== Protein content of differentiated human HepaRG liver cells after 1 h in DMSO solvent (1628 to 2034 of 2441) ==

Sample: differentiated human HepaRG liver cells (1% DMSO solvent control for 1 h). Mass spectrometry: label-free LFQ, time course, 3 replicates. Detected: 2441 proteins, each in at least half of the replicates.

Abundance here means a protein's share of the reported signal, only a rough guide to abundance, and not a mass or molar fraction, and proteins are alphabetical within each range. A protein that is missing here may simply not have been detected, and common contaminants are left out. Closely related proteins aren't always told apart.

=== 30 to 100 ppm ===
- AADAC (Arylacetamide deacetylase)
- ABCB7 (Iron-sulfur clusters transporter ABCB7, mitochondrial)
- ABCB8 (Mitochondrial potassium channel ATP-binding subunit)
- ABCF2 (ATP-binding cassette sub-family F member 2)
- ABHD12 (Lysophosphatidylserine lipase ABHD12)
- ACACA (Acetyl-CoA carboxylase 1)
- ACAD8 (Isobutyryl-CoA dehydrogenase, mitochondrial)
- ACSF3 (Malonate--CoA ligase ACSF3, mitochondrial)
- ACTL8 (Actin-like protein 8)
- ADRM1 (Proteasomal ubiquitin receptor ADRM1)
- ADSL (Adenylosuccinate lyase)
- ADSS1 (Adenylosuccinate synthetase isozyme 1)
- ADSS2 (Adenylosuccinate synthetase isozyme 2)
- AFMID (Kynurenine formamidase)
- AGT (Angiotensinogen)
- ALDH18A1 (Delta-1-pyrroline-5-carboxylate synthase)
- ANKFY1 (Rabankyrin-5)
- ANKRD36B (Ankyrin repeat domain-containing protein 36B)
- ANO6 (Anoctamin-6)
- ANP32E (Acidic leucine-rich nuclear phosphoprotein 32 family member E)
- ANXA9 (Annexin A9)
- AP2A2 (AP-2 complex subunit alpha-2)
- AP3D1 (AP-3 complex subunit delta-1)
- AP3M1 (AP-3 complex subunit mu-1)
- AP3S1 (AP-3 complex subunit sigma-1)
- APOE (Apolipoprotein E)
- ARF3 (ADP-ribosylation factor 3)
- ARFGAP2 (ADP-ribosylation factor GTPase-activating protein 2)
- ARFGEF1 (Brefeldin A-inhibited guanine nucleotide-exchange protein 1)
- ARL2 (ADP-ribosylation factor-like protein 2)
- ARPC1A (Actin-related protein 2/3 complex subunit 1A)
- ARSA (Arylsulfatase A)
- ARSL (Arylsulfatase L)
- ASPM (Abnormal spindle-like microcephaly-associated protein)
- ATG7 (Ubiquitin-like modifier-activating enzyme ATG7)
- ATP6V1C1 (V-type proton ATPase subunit C 1)
- ATP6V1D (V-type proton ATPase subunit D)
- ATPAF2 (ATP synthase mitochondrial F1 complex assembly factor 2)
- BABAM1 (BRISC and BRCA1-A complex member 1)
- BAG2 (BAG family molecular chaperone regulator 2)
- BCKDK (Branched-chain alpha-ketoacid dehydrogenase kinase)
- BCL2L13 (Bcl-2-like protein 13)
- BDH1 (D-beta-hydroxybutyrate dehydrogenase, mitochondrial)
- BIN1 (Myc box-dependent-interacting protein 1)
- BOLA2 (BolA-like protein 2)
- BZW2 (eIF5-mimic protein 1)
- CACYBP (Calcyclin-binding protein)
- CARM1 (Histone-arginine methyltransferase CARM1)
- CBR4 (3-oxoacyl-[acyl-carrier-protein] reductase)
- CCAR1 (Cell division cycle and apoptosis regulator protein 1)
- CCAR2 (Cell cycle and apoptosis regulator protein 2)
- CCDC124 (Coiled-coil domain-containing protein 124)
- CCDC25 (Coiled-coil domain-containing protein 25)
- CD151 (CD151 antigen)
- CELF1 (CUGBP Elav-like family member 1)
- CFB (Complement factor B)
- CHDH (Choline dehydrogenase, mitochondrial)
- CHMP5 (Charged multivesicular body protein 5)
- CISD2 (CDGSH iron-sulfur domain-containing protein 2)
- CLINT1 (Clathrin interactor 1)
- CLNS1A (Methylosome subunit pICln)
- CLPTM1 (Putative lipid scramblase CLPTM1)
- CLPTM1L (Lipid scramblase CLPTM1L)
- CLTB (Clathrin light chain B)
- COA6 (Cytochrome c oxidase assembly factor 6 homolog)
- COMMD2 (COMM domain-containing protein 2)
- COMTD1 (Catechol O-methyltransferase domain-containing protein 1)
- COPS7A (COP9 signalosome complex subunit 7a)
- COQ6 (Ubiquinone biosynthesis monooxygenase COQ6, mitochondrial)
- COX11 (Cytochrome c oxidase assembly protein COX11, mitochondrial)
- CPNE1 (Copine-1)
- CRKL (Crk-like protein)
- CUL1 (Cullin-1)
- CUL4B (Cullin-4B)
- CYP27A1 (Sterol 26-hydroxylase, mitochondrial)
- CYP2A6/CYP2A13 (Cytochrome P450 2A6)
- CYP4F3 (Cytochrome P450 4F3)
- DAP3 (Small ribosomal subunit protein mS29)
- DAZAP1 (DAZ-associated protein 1)
- DBNL (Drebrin-like protein)
- DCAF11 (DDB1- and CUL4-associated factor 11)
- DCAF8 (DDB1- and CUL4-associated factor 8)
- DCPS (m7GpppX diphosphatase)
- DCTN1 (Dynactin subunit 1)
- DCUN1D1 (DCN1-like protein 1)
- DDI2 (Protein DDI1 homolog 2)
- DDRGK1 (DDRGK domain-containing protein 1)
- DDX19A/DDX19B (ATP-dependent RNA helicase DDX19A)
- DDX46 (Probable ATP-dependent RNA helicase DDX46)
- DDX6 (Probable ATP-dependent RNA helicase DDX6)
- DFFA (DNA fragmentation factor subunit alpha)
- DGAT1 (Diacylglycerol O-acyltransferase 1)
- DHRS7B (Dehydrogenase/reductase SDR family member 7B)
- DHX30 (ATP-dependent RNA helicase DHX30)
- DNAJC11 (DnaJ homolog subfamily C member 11)
- DNAJC13 (DnaJ homolog subfamily C member 13)
- DNAJC3 (DnaJ homolog subfamily C member 3)
- DNAJC8 (DnaJ homolog subfamily C member 8)
- DNM1L (Dynamin-1-like protein)
- DPM3 (Dolichol-phosphate mannosyltransferase subunit 3)
- DPP7 (Dipeptidyl peptidase 2)
- DPYS (Dihydropyrimidinase)
- DRG2 (Developmentally-regulated GTP-binding protein 2)
- DSP (Desmoplakin)
- DTX3L (E3 ubiquitin-protein ligase DTX3L)
- DYNLL1 (Dynein light chain 1, cytoplasmic)
- DYNLT3 (Dynein light chain Tctex-type 3)
- ECPAS (Proteasome adapter and scaffold protein ECM29)
- EEA1 (Early endosome antigen 1)
- EFHD2 (EF-hand domain-containing protein D2)
- EGFR (Epidermal growth factor receptor)
- EIF2A (Eukaryotic translation initiation factor 2A)
- EIF2AK2 (Interferon-induced, double-stranded RNA-activated protein kinase)
- EIF2B1 (Translation initiation factor eIF2B subunit alpha)
- EIF2B3 (Translation initiation factor eIF2B subunit gamma)
- EIF4G2 (Eukaryotic translation initiation factor 4 gamma 2)
- EMC2 (ER membrane protein complex subunit 2)
- EMC3 (ER membrane protein complex subunit 3)
- EPB41L2 (Band 4.1-like protein 2)
- EPB41L3 (Band 4.1-like protein 3)
- ERAP1 (Endoplasmic reticulum aminopeptidase 1)
- ERG28 (Ergosterol biosynthetic protein 28 homolog)
- ESYT2 (Extended synaptotagmin-2)
- EXOC2 (Exocyst complex component 2)
- FAM136A (Protein FAM136A)
- FAM3C (Protein FAM3C)
- FARP1 (FERM, ARHGEF and pleckstrin domain-containing protein 1)
- FAS (Tumor necrosis factor receptor superfamily member 6)
- FHIT (Bis(5'-adenosyl)-triphosphatase)
- FHL1 (Four and a half LIM domains protein 1)
- FITM2 (Acyl-coenzyme A diphosphatase FITM2)
- FMC1 (Protein FMC1 homolog)
- FN3K (Fructosamine-3-kinase)
- FUBP3 (Far upstream element-binding protein 3)
- FUNDC2 (FUN14 domain-containing protein 2)
- G3BP2 (Ras GTPase-activating protein-binding protein 2)
- GBA1 (Lysosomal acid glucosylceramidase)
- GBA3 (Cytosolic beta-glucosidase)
- GCAT (2-amino-3-ketobutyrate coenzyme A ligase, mitochondrial)
- GLG1 (Golgi apparatus protein 1)
- GLRX3 (Glutaredoxin-3)
- GLRX5 (Glutaredoxin-related protein 5, mitochondrial)
- GLS (Glutaminase kidney isoform, mitochondrial)
- GMDS (GDP-mannose 4,6 dehydratase)
- GMPPA (Mannose-1-phosphate guanylyltransferase regulatory subunit alpha)
- GMPS (GMP synthase [glutamine-hydrolyzing])
- GNAO1 (Guanine nucleotide-binding protein G(o) subunit alpha)
- GNAQ (Guanine nucleotide-binding protein G(q) subunit alpha)
- GNE (Bifunctional UDP-N-acetylglucosamine 2-epimerase/N-acetylmannosamine kinase)
- GNPDA1/GNPDA2 (Glucosamine-6-phosphate deaminase 1)
- GNPNAT1 (Glucosamine 6-phosphate N-acetyltransferase)
- GPS1 (COP9 signalosome complex subunit 1)
- GSDMD (Gasdermin-D)
- GSDME (Gasdermin-E)
- GSTM4 (Glutathione S-transferase Mu 4)
- HAAO (3-hydroxyanthranilate 3,4-dioxygenase)
- HACL1 (2-hydroxyacyl-CoA lyase 1)
- HDAC2 (Histone deacetylase 2)
- HDAC6 (Protein deacetylase HDAC6)
- HGS (Hepatocyte growth factor-regulated tyrosine kinase substrate)
- HIGD2A (HIG1 domain family member 2A, mitochondrial)
- HM13 (Signal peptide peptidase)
- HMOX2 (Heme oxygenase 2)
- HPGD (15-hydroxyprostaglandin dehydrogenase [NAD(+)])
- HTRA2 (Serine protease HTRA2, mitochondrial)
- HYPK (Huntingtin-interacting protein K)
- ICAM1 (Intercellular adhesion molecule 1)
- IDE (Insulin-degrading enzyme)
- IER3IP1 (Immediate early response 3-interacting protein 1)
- IFI16 (Gamma-interferon-inducible protein 16)
- IGSF8 (Immunoglobulin superfamily member 8)
- IMPA2 (Inositol monophosphatase 2)
- INF2 (Inverted formin-2)
- IPO7 (Importin-7)
- ITGAV (Integrin alpha-V)
- JAGN1 (Protein jagunal homolog 1)
- JPT1 (Jupiter microtubule associated homolog 1)
- KDELR2 (ER lumen protein-retaining receptor 2)
- KDSR (3-ketodihydrosphingosine reductase)
- KLC4 (Kinesin light chain 4)
- KPNA1 (Importin subunit alpha-5)
- KPNA3 (Importin subunit alpha-4)
- LAMTOR4 (Ragulator complex protein LAMTOR4)
- LBR (Delta(14)-sterol reductase LBR)
- LIMS1/LIMS2 (LIM and senescent cell antigen-like-containing domain protein 1)
- LMF2 (Lipase maturation factor 2)
- LPGAT1 (Acyl-CoA:lysophosphatidylglycerol acyltransferase 1)
- LSM3 (U6 snRNA-associated Sm-like protein LSm3)
- LSM5 (U6 snRNA-associated Sm-like protein LSm5)
- LYRM4 (LYR motif-containing protein 4)
- LZIC (Protein LZIC)
- M6PR (Cation-dependent mannose-6-phosphate receptor)
- MAN2C1 (Alpha-mannosidase 2C1)
- MAP2 (Microtubule-associated protein 2)
- MARCHF5 (E3 ubiquitin-protein ligase MARCHF5)
- MARS1 (Methionine--tRNA ligase, cytoplasmic)
- MBOAT7 (Membrane-bound acylglycerophosphatidylinositol O-acyltransferase MBOAT7)
- MCU (Calcium uniporter protein, mitochondrial)
- MEMO1 (Protein MEMO1)
- METAP2 (Methionine aminopeptidase 2)
- MFF (Mitochondrial fission factor)
- MFN2 (Mitofusin-2)
- MGMT (Methylated-DNA--protein-cysteine methyltransferase)
- MIA3 (Transport and Golgi organization protein 1 homolog)
- MMAA (Methylmalonic aciduria type A protein, mitochondrial)
- MME (Neprilysin)
- MMGT1 (ER membrane protein complex subunit 5)
- MPDU1 (Mannose-P-dolichol utilization defect 1 protein)
- MPV17 (Mitochondrial inner membrane protein Mpv17)
- MRPL1 (Large ribosomal subunit protein uL1m)
- MRPL13 (Large ribosomal subunit protein uL13m)
- MRPL17 (Large ribosomal subunit protein bL17m)
- MRPL19 (Large ribosomal subunit protein bL19m)
- MRPL2 (Large ribosomal subunit protein uL2m)
- MRPL24 (Large ribosomal subunit protein uL24m)
- MRPL28 (Large ribosomal subunit protein bL28m)
- MRPL37 (Large ribosomal subunit protein mL37)
- MRPL38 (Large ribosomal subunit protein mL38)
- MRPL47 (Large ribosomal subunit protein uL29m)
- MRPL49 (Large ribosomal subunit protein mL49)
- MRPL50 (Large ribosomal subunit protein mL50)
- MRPL51 (Large ribosomal subunit protein mL51)
- MRPL58 (Large ribosomal subunit protein mL62)
- MRPS15 (Small ribosomal subunit protein uS15m)
- MRPS16 (Small ribosomal subunit protein bS16m)
- MRPS18B (Small ribosomal subunit protein mS40)
- MRPS2 (Small ribosomal subunit protein uS2m)
- MRPS21 (Small ribosomal subunit protein bS21m)
- MRPS26 (Small ribosomal subunit protein mS26)
- MRPS28 (Small ribosomal subunit protein bS1m)
- MRPS30 (Large ribosomal subunit protein mL65)
- MRPS5 (Small ribosomal subunit protein uS5m)
- MT-ND2 (NADH-ubiquinone oxidoreductase chain 2)
- MT-ND4 (NADH-ubiquinone oxidoreductase chain 4)
- MTFP1 (Mitochondrial fission process protein 1)
- MTIF2 (Translation initiation factor IF-2, mitochondrial)
- MYO18A (Unconventional myosin-XVIIIa)
- MYOF (Myoferlin)
- NAA15 (N-alpha-acetyltransferase 15, NatA auxiliary subunit)
- NAE1 (NEDD8-activating enzyme E1 regulatory subunit)
- NAGA (Alpha-N-acetylgalactosaminidase)
- NAPG (Gamma-soluble NSF attachment protein)
- NCBP1 (Nuclear cap-binding protein subunit 1)
- NCEH1 (Neutral cholesterol ester hydrolase 1)
- NDUFAF2 (NADH dehydrogenase [ubiquinone] 1 alpha subcomplex assembly factor 2)
- NDUFAF3 (NADH dehydrogenase [ubiquinone] 1 alpha subcomplex assembly factor 3)
- NDUFAF4 (NADH dehydrogenase [ubiquinone] 1 alpha subcomplex assembly factor 4)
- NEK9 (Serine/threonine-protein kinase Nek9)
- NENF (Neudesin)
- NFIC (Nuclear factor 1 C-type)
- NFU1 (NFU1 iron-sulfur cluster scaffold homolog, mitochondrial)
- NMNAT1 (Nicotinamide/nicotinic acid mononucleotide adenylyltransferase 1)
- NPLOC4 (Nuclear protein localization protein 4 homolog)
- NPTN (Neuroplastin)
- NQO2 (Ribosyldihydronicotinamide dehydrogenase [quinone])
- NRDC (Nardilysin)
- NT5C (5'(3')-deoxyribonucleotidase, cytosolic type)
- NTPCR (Cancer-related nucleoside-triphosphatase)
- NUDT2 (Bis(5'-nucleosyl)-tetraphosphatase [asymmetrical])
- ODR4 (Protein odr-4 homolog)
- OGA (Protein O-GlcNAcase)
- OPLAH (5-oxoprolinase)
- OS9 (Protein OS-9)
- OSBPL9 (Oxysterol-binding protein-related protein 9)
- OXA1L (Mitochondrial inner membrane protein OXA1L)
- OXSM (3-oxoacyl-[acyl-carrier-protein] synthase, mitochondrial)
- OXSR1 (Serine/threonine-protein kinase OSR1)
- PABPN1 (Polyadenylate-binding protein 2)
- PALS2 (Protein PALS2)
- PAPSS1 (Bifunctional 3'-phosphoadenosine 5'-phosphosulfate synthase 1)
- PBXIP1 (Pre-B-cell leukemia transcription factor-interacting protein 1)
- PCNP (PEST proteolytic signal-containing nuclear protein)
- PDCD10 (Programmed cell death protein 10)
- PDE12 (2',5'-phosphodiesterase 12)
- PDS5A (Sister chromatid cohesion protein PDS5 homolog A)
- PDXDC1/PDXDC2P (Pyridoxal-dependent decarboxylase domain-containing protein 1)
- PFAS (Phosphoribosylformylglycinamidine synthase)
- PFDN2 (Prefoldin subunit 2)
- PFDN6 (Prefoldin subunit 6)
- PIK3AP1 (Phosphoinositide 3-kinase adapter protein 1)
- PITPNA (Phosphatidylinositol transfer protein alpha isoform)
- PKNOX1 (Homeobox protein PKNOX1)
- PLIN4 (Perilipin-4)
- PLS1 (Plastin-1)
- PMM2 (Phosphomannomutase 2)
- PNPT1 (Polyribonucleotide nucleotidyltransferase 1, mitochondrial)
- POLR2H (DNA-directed RNA polymerases I, II, and III subunit RPABC3)
- PON1 (Serum paraoxonase/arylesterase 1)
- PPIC (Peptidyl-prolyl cis-trans isomerase C)
- PPID (Peptidyl-prolyl cis-trans isomerase D)
- PPIL1 (Peptidyl-prolyl cis-trans isomerase-like 1)
- PPME1 (Protein phosphatase methylesterase 1)
- PPP2R5D (Serine/threonine-protein phosphatase 2A 56 kDa regulatory subunit delta isoform)
- PPP3R1 (Calcineurin subunit B type 1)
- PPP6R3 (Serine/threonine-protein phosphatase 6 regulatory subunit 3)
- PRKAG1 (5'-AMP-activated protein kinase subunit gamma-1)
- PRKCA (Protein kinase C alpha type)
- PRPF40A (Pre-mRNA-processing factor 40 homolog A)
- PSMB9 (Proteasome subunit beta type-9)
- PSMD9 (26S proteasome non-ATPase regulatory subunit 9)
- PSMG4 (Proteasome assembly chaperone 4)
- PTER (N-acetyltaurine hydrolase)
- PTGFRN (Prostaglandin F2 receptor negative regulator)
- PTGR3 (Prostaglandin reductase 3)
- PTPN1 (Tyrosine-protein phosphatase non-receptor type 1)
- PTRH2 (Peptidyl-tRNA hydrolase 2, mitochondrial)
- PTRHD1 (Putative peptidyl-tRNA hydrolase PTRHD1)
- PUDP (Pseudouridine-5'-phosphatase)
- PURA (Transcriptional activator protein Pur-alpha)
- PXN (Paxillin)
- PYCR2 (Pyrroline-5-carboxylate reductase 2)
- QNG1 (Queuosine 5'-phosphate N-glycosylase/hydrolase)
- RAB35 (Ras-related protein Rab-35)
- RAB5B (Ras-related protein Rab-5B)
- RAB8A (Ras-related protein Rab-8A)
- RAD50 (DNA repair protein RAD50)
- RAP1GDS1 (Rap1 GTPase-GDP dissociation stimulator 1)
- RBBP4 (Histone-binding protein RBBP4)
- RBM3 (RNA-binding protein 3)
- RBM39 (RNA-binding protein 39)
- RCN2 (Reticulocalbin-2)
- ROCK2 (Rho-associated protein kinase 2)
- RPA2 (Replication protein A 32 kDa subunit)
- RPA3 (Replication protein A 14 kDa subunit)
- RRM2B (Ribonucleoside-diphosphate reductase subunit M2 B)
- RTN1 (Reticulon-1)
- S100A16 (Protein S100-A16)
- SCRIB (Protein scribble homolog)
- SCYL1 (N-terminal kinase-like protein)
- SDR39U1 (Epimerase family protein SDR39U1)
- SEC23B (Protein transport protein Sec23B)
- SEC23IP (SEC23-interacting protein)
- SEC24B (Protein transport protein Sec24B)
- SEC24D (Protein transport protein Sec24D)
- SEC62 (Translocation protein SEC62)
- SERPINH1 (Serpin H1)
- SF3A1 (Splicing factor 3A subunit 1)
- SF3B2 (Splicing factor 3B subunit 2)
- SF3B3 (Splicing factor 3B subunit 3)
- SH3BGRL (Adapter SH3BGRL)
- SHPK (Sedoheptulokinase)
- SIAE (Sialate O-acetylesterase)
- SIGMAR1 (Sigma non-opioid intracellular receptor 1)
- SIRT3 (NAD-dependent protein deacetylase sirtuin-3, mitochondrial)
- SLC25A15 (Mitochondrial ornithine transporter 1)
- SLC27A3 (Long-chain fatty acid transport protein 3)
- SLC39A14 (Metal cation symporter ZIP14)
- SNAP23 (Synaptosomal-associated protein 23)
- SNRPA (U1 small nuclear ribonucleoprotein A)
- SNRPB2 (U2 small nuclear ribonucleoprotein B'')
- SNRPF (Small nuclear ribonucleoprotein F)
- SNX1 (Sorting nexin-1)
- SNX5 (Sorting nexin-5)
- SORT1 (Sortilin)
- SRXN1 (Sulfiredoxin-1)
- SSR3 (Translocon-associated protein subunit gamma)
- SSRP1 (FACT complex subunit SSRP1)
- STAM (Signal transducing adapter molecule 1)
- STX12 (Syntaxin-12)
- STX4 (Syntaxin-4)
- STXBP3 (Syntaxin-binding protein 3)
- SYPL1 (Synaptophysin-like protein 1)
- TARS2 (Threonine--tRNA ligase, mitochondrial)
- TAX1BP3 (Tax1-binding protein 3)
- TBCE (Tubulin-specific chaperone E)
- THOP1 (Thimet oligopeptidase)
- TIMM23 (Mitochondrial import inner membrane translocase subunit Tim23)
- TK2 (Thymidine kinase 2, mitochondrial)
- TM9SF4 (Transmembrane 9 superfamily member 4)
- TMOD3 (Tropomodulin-3)
- TMPO (Lamina-associated polypeptide 2, isoforms beta/gamma)
- TMTC3 (Protein O-mannosyl-transferase TMTC3)
- TMX2 (Thioredoxin-related transmembrane protein 2)
- TMX4 (Thioredoxin-related transmembrane protein 4)
- TNFAIP8 (Tumor necrosis factor alpha-induced protein 8)
- TNS3 (Tensin-3)
- TOM1 (Target of Myb1 membrane trafficking protein)
- TOM1L1 (TOM1-like protein 1)
- TOMM22 (Mitochondrial import receptor subunit TOM22 homolog)
- TPD52 (Tumor protein D52)
- TPM4 (Tropomyosin alpha-4 chain)
- TPRKB (EKC/KEOPS complex subunit TPRKB)
- TRMT112 (Multifunctional methyltransferase subunit TRM112-like protein)
- TRNT1 (CCA tRNA nucleotidyltransferase 1, mitochondrial)
- TSG101 (Tumor susceptibility gene 101 protein)
- TXNDC12 (Thioredoxin domain-containing protein 12)
- TXNRD2 (Thioredoxin reductase 2, mitochondrial)
- UAP1 (UDP-N-acetylhexosamine pyrophosphorylase)
- UBA3 (NEDD8-activating enzyme E1 catalytic subunit)
- UBA6 (Ubiquitin-like modifier-activating enzyme 6)
- UBE2H (Ubiquitin-conjugating enzyme E2 H)
- UBE4A (Ubiquitin conjugation factor E4 A)
- UFD1 (Ubiquitin recognition factor in ER-associated degradation protein 1)
- UFSP2 (Ufm1-specific protease 2)
- UGT1A3/UGT1A5 (UDP-glucuronosyltransferase 1A3)
- UPB1 (Beta-ureidopropionase)
- UPF1 (Regulator of nonsense transcripts 1)
- UQCC2 (Ubiquinol-cytochrome c reductase complex assembly factor 2)
- USP9X (Ubiquitin carboxyl-terminal hydrolase 9X)
- VAC14 (Protein VAC14 homolog)
- VAMP8 (Vesicle-associated membrane protein 8)
- VAV2 (Guanine nucleotide exchange factor VAV2)
- VPS26B (Vacuolar protein sorting-associated protein 26B)
- VPS36 (Vacuolar protein-sorting-associated protein 36)
- XRN2 (5'-3' exoribonuclease 2)
- ZC3HAV1 (Zinc finger CCCH-type antiviral protein 1)
- ZRANB2 (Zinc finger Ran-binding domain-containing protein 2)